**VIT_07s0031g01230 (Ribosomal protein eL8/eL30/eS12/Gadd45 domain-containing protein), Vitis vinifera**

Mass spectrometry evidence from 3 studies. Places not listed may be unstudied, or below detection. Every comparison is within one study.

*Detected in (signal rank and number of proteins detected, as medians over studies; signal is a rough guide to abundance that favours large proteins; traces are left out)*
* leaf petiole; #180 of 3900 (1 study)
* leaf petiole (Vitis vinifera with Grapevine red blotch virus); #180 of 4000 (1 study)
* berry mesocarp; #380 of 1400 (1 study)
* berry skin; #510 of 1000 (1 study)
* berry skin (Vitis vinifera with Vitis berlandieri with Vitis riparia); #530 of 1000 (1 study)
* young leaf; #1300 of 2400 (1 study)
* leaf (Vitis vinifera with Grapevine red blotch virus); #1500 of 3000 (1 study)
* leaf; #1500 of 2900 (1 study)

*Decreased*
* berry mesocarp of Niagara Rosada grapevine | veraison vs pre-veraison | 2.2× (n=3)
* berry mesocarp of Niagara Rosada grapevine | post-veraison vs pre-veraison | 3.7× (n=3)
* berry mesocarp of Niagara Rosada grapevine | post-veraison vs veraison | 1.6× (n=3)